LOC123188700, Prefoldin subunit 1, Triticum aestivum

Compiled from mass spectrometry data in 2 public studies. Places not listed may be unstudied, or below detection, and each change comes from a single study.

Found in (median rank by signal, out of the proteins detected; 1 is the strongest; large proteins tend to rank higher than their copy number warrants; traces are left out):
• root | #1500 of 6100 (1 study)
• leaf | #1300 of 4100 (1 study)

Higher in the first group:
• leaves of hydroponically grown wheat seedlings (cultivar Leningradskaya 6); drought (20% PEG-6000, 8 days) vs control: 1.4× (n=3)